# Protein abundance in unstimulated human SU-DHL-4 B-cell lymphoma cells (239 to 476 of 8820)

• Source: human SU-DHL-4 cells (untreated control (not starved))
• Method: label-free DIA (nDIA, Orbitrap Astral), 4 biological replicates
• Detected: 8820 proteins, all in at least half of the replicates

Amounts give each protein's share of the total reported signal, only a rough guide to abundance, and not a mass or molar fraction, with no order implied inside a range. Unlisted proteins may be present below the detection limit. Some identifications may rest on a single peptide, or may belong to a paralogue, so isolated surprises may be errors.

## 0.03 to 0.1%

| Gene name | Name |
| --- | --- |
| ACADM | Medium-chain specific acyl-CoA dehydrogenase, mitochondrial |
| ACAT1 | Acetyl-CoA acetyltransferase, mitochondrial |
| ACAT2 | Acetyl-CoA acetyltransferase, cytosolic |
| ACLY | ATP-citrate synthase |
| ACP1 | Low molecular weight phosphotyrosine protein phosphatase |
| ACTBL2 | Beta-actin-like protein 2 |
| ACTN4 | Alpha-actinin-4 |
| ACTR3 | Actin-related protein 3 |
| ADH5 | Alcohol dehydrogenase class-3 |
| AHSA1 | Activator of 90 kDa heat shock protein ATPase homolog 1 |
| AK2 | Adenylate kinase 2, mitochondrial |
| AKR1B1 | Aldo-keto reductase family 1 member B1 |
| ALOX5AP | Arachidonate 5-lipoxygenase-activating protein |
| ALYREF | THO complex subunit 4 |
| ANP32A | Acidic leucine-rich nuclear phosphoprotein 32 family member A |
| ANP32B | Acidic leucine-rich nuclear phosphoprotein 32 family member B |
| APEX1 | DNA repair nuclease/redox regulator APEX1 |
| APRT | Adenine phosphoribosyltransferase |
| ARHGDIB | Rho GDP-dissociation inhibitor 2 |
| ARPC1B | Actin-related protein 2/3 complex subunit 1B |
| ARPC2 | Actin-related protein 2/3 complex subunit 2 |
| ARPC3 | Actin-related protein 2/3 complex subunit 3 |
| ATIC | Bifunctional purine biosynthesis protein ATIC |
| ATP5F1C | ATP synthase F(1) complex subunit gamma, mitochondrial |
| ATP5MG | ATP synthase F(0) complex subunit g, mitochondrial |
| ATP5PB | ATP synthase peripheral stalk subunit b, mitochondrial |
| ATP6V1G1 | V-type proton ATPase subunit G 1 |
| BANF1 | Barrier-to-autointegration factor |
| BASP1 | Brain acid soluble protein 1 |
| BPNT1 | 3'(2'),5'-bisphosphate nucleotidase 1 |
| CACYBP | Calcyclin-binding protein |
| CAD | Multifunctional protein CAD |
| CAND1 | Cullin-associated NEDD8-dissociated protein 1 |
| CANX | Calnexin |
| CBX3 | Chromobox protein homolog 3 |
| CCT6B | T-complex protein 1 subunit zeta-2 |
| CCT7 | T-complex protein 1 subunit eta |
| CDC42 | Cell division control protein 42 homolog |
| CLIC4 | Chloride intracellular channel protein 4 |
| CLTA | Clathrin light chain A |
| CNDP2 | Cytosolic non-specific dipeptidase |
| COPA | Coatomer subunit alpha |
| CORO1A | Coronin-1A |
| COX5B | Cytochrome c oxidase subunit 5B, mitochondrial |
| COX7C | Cytochrome c oxidase subunit 7C, mitochondrial |
| CPS1 | Carbamoyl-phosphate synthase [ammonia], mitochondrial |
| CSK | Tyrosine-protein kinase CSK |
| CYB5R3 | NADH-cytochrome b5 reductase 3 |
| CYCS | Cytochrome c |
| CYFIP2 | Cytoplasmic FMR1-interacting protein 2 |
| CYRIB | CYFIP-related Rac1 interactor B |
| DARS1 | Aspartate--tRNA ligase, cytoplasmic |
| DDT | D-dopachrome decarboxylase |
| DDX17 | Probable ATP-dependent RNA helicase DDX17 |
| DDX3Y | ATP-dependent RNA helicase DDX3Y |
| DPYSL2 | Dihydropyrimidinase-related protein 2 |
| EEF1B2 | Elongation factor 1-beta |
| EEF1E1 | Eukaryotic translation elongation factor 1 epsilon-1 |
| EHD3 | EH domain-containing protein 3 |
| EIF3B | Eukaryotic translation initiation factor 3 subunit B |
| EIF4B | Eukaryotic translation initiation factor 4B |
| EIF6 | Eukaryotic translation initiation factor 6 |
| ELAVL1 | ELAV-like protein 1 |
| ENO3 | Beta-enolase |
| ERH | Enhancer of rudimentary homolog |
| ESD | S-formylglutathione hydrolase |
| ESYT1 | Extended synaptotagmin-1 |
| ETFA | Electron transfer flavoprotein subunit alpha, mitochondrial |
| ETFB | Electron transfer flavoprotein subunit beta |
| EWSR1 | RNA-binding protein EWS |
| EZR | Ezrin |
| FABP5 | Fatty acid-binding protein 5 |
| FASN | Fatty acid synthase |
| FBL | rRNA 2'-O-methyltransferase fibrillarin |
| FBLL1 | RNA 2'-O-methyltransferase FBLL1 |
| FDPS | Farnesyl pyrophosphate synthase |
| FEN1 | Flap endonuclease 1 |
| FKBP1A | Peptidyl-prolyl cis-trans isomerase FKBP1A |
| GANAB | Neutral alpha-glucosidase AB |
| GARS1 | Glycine--tRNA ligase |
| GART | Trifunctional purine biosynthetic protein adenosine-3 |
| GLOD4 | Glyoxalase domain-containing protein 4 |
| GLRX3 | Glutaredoxin-3 |
| GLUD1 | Glutamate dehydrogenase 1, mitochondrial |
| GMPS | GMP synthase [glutamine-hydrolyzing] |
| GPI | Glucose-6-phosphate isomerase |
| H3-7 | Histone H3-7 |
| HADH | Hydroxyacyl-coenzyme A dehydrogenase, mitochondrial |
| HADHB | Trifunctional enzyme subunit beta, mitochondrial |
| HDAC1 | Histone deacetylase 1 |
| HDGF | Hepatoma-derived growth factor |
| HLA-A | HLA class I histocompatibility antigen, A alpha chain |
| HLA-DPB1 | HLA class II histocompatibility antigen, DP beta 1 chain |
| HMGA1 | High mobility group protein HMG-I/HMG-Y |
| HMGB3 | High mobility group protein B3 |
| HNRNPA0 | Heterogeneous nuclear ribonucleoprotein A0 |
| HNRNPR | Heterogeneous nuclear ribonucleoprotein R |
| HSD17B10 | 3-hydroxyacyl-CoA dehydrogenase type-2 |
| HSD17B12 | Very-long-chain 3-oxoacyl-CoA reductase |
| HSP90B1 | Endoplasmin |
| HSPA4 | Heat shock 70 kDa protein 4 |
| HSPH1 | Heat shock protein 105 kDa |
| IARS1 | Isoleucine--tRNA ligase, cytoplasmic |
| IGF2BP2 | Insulin-like growth factor 2 mRNA-binding protein 2 |
| IMPDH2 | Inosine-5'-monophosphate dehydrogenase 2 |
| IPO5 | Importin-5 |
| IQGAP1 | Ras GTPase-activating-like protein IQGAP1 |
| JPT1 | Jupiter microtubule associated homolog 1 |
| KHDRBS1 | KH domain-containing, RNA-binding, signal transduction-associated protein 1 |
| KHSRP | Far upstream element-binding protein 2 |
| KPNB1 | Importin subunit beta-1 |
| LAP3 | Cytosol aminopeptidase |
| LASP1 | LIM and SH3 domain protein 1 |
| LBR | Delta(14)-sterol reductase LBR |
| LLPH | Protein LLP homolog |
| LRPPRC | Leucine-rich PPR motif-containing protein, mitochondrial |
| LRRC59 | Leucine-rich repeat-containing protein 59 |
| LYPLA1 | Acyl-protein thioesterase 1 |
| MAGOHB | Protein mago nashi homolog 2 |
| MAT2A | S-adenosylmethionine synthase isoform type-2 |
| MATR3 | Matrin-3 |
| MCM4 | DNA replication licensing factor MCM4 |
| MRPL12 | Large ribosomal subunit protein bL12m |
| MTHFD1 | C-1-tetrahydrofolate synthase, cytoplasmic |
| MTPN | Myotrophin |
| MYH10 | Myosin-10 |
| MYL9 | Myosin regulatory light polypeptide 9 |
| NAMPT | Nicotinamide phosphoribosyltransferase |
| NANS | N-acetylneuraminate-9-phosphate synthase |
| NAP1L1 | Nucleosome assembly protein 1-like 1 |
| NASP | Nuclear autoantigenic sperm protein |
| NONO | Non-POU domain-containing octamer-binding protein |
| NPEPPS | Puromycin-sensitive aminopeptidase |
| NUDT21 | Cleavage and polyadenylation specificity factor subunit 5 |
| NUTF2 | Nuclear transport factor 2 |
| OR1M1 | Olfactory receptor 1M1 |
| P4HB | Protein disulfide-isomerase |
| PABPC4 | Polyadenylate-binding protein 4 |
| PARK7 | Parkinson disease protein 7 |
| PDIA4 | Protein disulfide-isomerase A4 |
| PFKP | ATP-dependent 6-phosphofructokinase, platelet type |
| PNP | Purine nucleoside phosphorylase |
| PPP1CA | Serine/threonine-protein phosphatase PP1-alpha catalytic subunit |
| PPP2R1A | Serine/threonine-protein phosphatase 2A 65 kDa regulatory subunit A alpha isoform |
| PRKDC | DNA-dependent protein kinase catalytic subunit |
| PSAT1 | Phosphoserine aminotransferase |
| PSMA1 | Proteasome subunit alpha type-1 |
| PSMA6 | Proteasome subunit alpha type-6 |
| PSMA7 | Proteasome subunit alpha type-7 |
| PSMA8 | Proteasome subunit alpha-type 8 |
| PSMB6 | Proteasome subunit beta type-6 |
| PSMC1 | 26S proteasome regulatory subunit 4 |
| PSME1 | Proteasome activator complex subunit 1 |
| PSME3 | Proteasome activator complex subunit 3 |
| PTGES3 | Prostaglandin E synthase 3 |
| PWWP4 | Putative PWWP domain-containing DNA repair factor 4 |
| RAB11B | Ras-related protein Rab-11B |
| RAB5A | Ras-related protein Rab-5A |
| RAB6B | Ras-related protein Rab-6B |
| RAC1 | Ras-related C3 botulinum toxin substrate 1 |
| RAD23B | UV excision repair protein RAD23 homolog B |
| RAP1B | Ras-related protein Rap-1b |
| RBBP4 | Histone-binding protein RBBP4 |
| RBMX | RNA-binding motif protein, X chromosome |
| RCC2 | Protein RCC2 |
| RHOA | Transforming protein RhoA |
| RNH1 | Ribonuclease inhibitor |
| RPL10 | Large ribosomal subunit protein uL16 |
| RPL13A | Large ribosomal subunit protein uL13 |
| RPL14 | Large ribosomal subunit protein eL14 |
| RPL15 | Large ribosomal subunit protein eL15 |
| RPL23 | Large ribosomal subunit protein uL14 |
| RPL3 | Large ribosomal subunit protein uL3 |
| RPL36 | Large ribosomal subunit protein eL36 |
| RPL38 | Large ribosomal subunit protein eL38 |
| RPL39/RPL39P5 | Large ribosomal subunit protein eL39 |
| RPLP1 | Large ribosomal subunit protein P1 |
| RPN1 | Dolichyl-diphosphooligosaccharide--protein glycosyltransferase subunit 1 |
| RPS10 | Small ribosomal subunit protein eS10 |
| RPS12 | Small ribosomal subunit protein eS12 |
| RPS15A | Small ribosomal subunit protein uS8 |
| RPS18 | Small ribosomal subunit protein uS13 |
| RPS21 | Small ribosomal subunit protein eS21 |
| RPS23 | Small ribosomal subunit protein uS12 |
| RPS26 | Small ribosomal subunit protein eS26 |
| RPS27 | Small ribosomal subunit protein eS27 |
| RPS28 | Small ribosomal subunit protein eS28 |
| RPS5 | Small ribosomal subunit protein uS7 |
| RUVBL2 | RuvB-like 2 |
| SAR1B | Small COPII coat GTPase SAR1B |
| SARNP | SAP domain-containing ribonucleoprotein |
| SARS1 | Serine--tRNA ligase, cytoplasmic |
| SCP2 | Sterol carrier protein 2 |
| SEPTIN11 | Septin-11 |
| SERBP1 | SERPINE1 mRNA-binding protein 1 |
| SH3BGRL | Adapter SH3BGRL |
| SLC25A6 | ADP/ATP translocase 3 |
| SLC3A2 | Amino acid transporter heavy chain SLC3A2 |
| SND1 | Staphylococcal nuclease domain-containing protein 1 |
| SNRPA | U1 small nuclear ribonucleoprotein A |
| SNRPD1 | Small nuclear ribonucleoprotein Sm D1 |
| SNRPD2 | Small nuclear ribonucleoprotein Sm D2 |
| SNRPE | Small nuclear ribonucleoprotein E |
| SNU13 | NHP2-like protein 1 |
| SRI | Sorcin |
| SRSF4 | Serine/arginine-rich splicing factor 4 |
| SRSF9 | Serine/arginine-rich splicing factor 9 |
| SSRP1 | FACT complex subunit SSRP1 |
| ST13 | Hsc70-interacting protein |
| STIP1 | Stress-induced-phosphoprotein 1 |
| SUB1 | Activated RNA polymerase II transcriptional coactivator p15 |
| SUMO2 | Small ubiquitin-related modifier 2 |
| SYNCRIP | Heterogeneous nuclear ribonucleoprotein Q |
| TAGLN3 | Transgelin-3 |
| TMSB10 | Thymosin beta-10 |
| TMX1 | Thioredoxin-related transmembrane protein 1 |
| TNPO1 | Transportin-1 |
| TOP1 | DNA topoisomerase 1 |
| TOP1MT | DNA topoisomerase I, mitochondrial |
| TPD52 | Tumor protein D52 |
| TUBB2A | Tubulin beta-2A chain |
| TUBB3 | Tubulin beta-3 chain |
| TUBB6 | Tubulin beta-6 chain |
| TXNDC17 | Thioredoxin domain-containing protein 17 |
| TXNDC5 | Thioredoxin domain-containing protein 5 |
| UBA1 | Ubiquitin-like modifier-activating enzyme 1 |
| UBE2I | SUMO-conjugating enzyme UBC9 |
| UBE2N | Ubiquitin-conjugating enzyme E2 N |
| UGP2 | UTP--glucose-1-phosphate uridylyltransferase |
| USP14 | Ubiquitin carboxyl-terminal hydrolase 14 |
| USP5 | Ubiquitin carboxyl-terminal hydrolase 5 |
| VAPA | Vesicle-associated membrane protein-associated protein A |
| VCL | Vinculin |
| VIM | Vimentin |
| WDR1 | WD repeat-containing protein 1 |
| YARS1 | Tyrosine--tRNA ligase, cytoplasmic |
| YWHAG | 14-3-3 protein gamma |
| YWHAQ | 14-3-3 protein theta |